Ribose-phosphate pyrophosphokinase (prs), Akkermansia muciniphila

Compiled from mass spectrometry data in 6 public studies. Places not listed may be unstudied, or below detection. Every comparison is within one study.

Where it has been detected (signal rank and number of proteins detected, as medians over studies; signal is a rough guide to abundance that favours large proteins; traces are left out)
cultured cells	no. 260 of 1400 (4 studies, 100 to 540)
feces (Mus musculus with Bacteroides caecimuris with Akkermansia muciniphila)	no. 1900 of 3900 (1 study)

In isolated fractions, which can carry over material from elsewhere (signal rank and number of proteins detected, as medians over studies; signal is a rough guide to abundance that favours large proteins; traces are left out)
cultured cells, extracellular vesicles	no. 15 of 1200 (1 study)
cultured cells, EV-free supernatant	no. 300 of 1000 (1 study)

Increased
feces of gnotobiotic mice colonized with Bacteroides caecimuris; added Akkermansia muciniphila vs Bacteroides caecimuris alone, in control mice: quantified only in wild type, +Akkermansia (n=6)
feces of gnotobiotic mice colonized with Bacteroides caecimuris; added Akkermansia muciniphila vs Bacteroides caecimuris alone, in Hsp60-deleted mice: quantified only in Hsp60 deletion, +Akkermansia (n=6)

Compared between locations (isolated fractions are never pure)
secreted fractions of Akkermansia muciniphila culture medium; extracellular vesicles vs EV-free supernatant: 6.1x higher (n=3)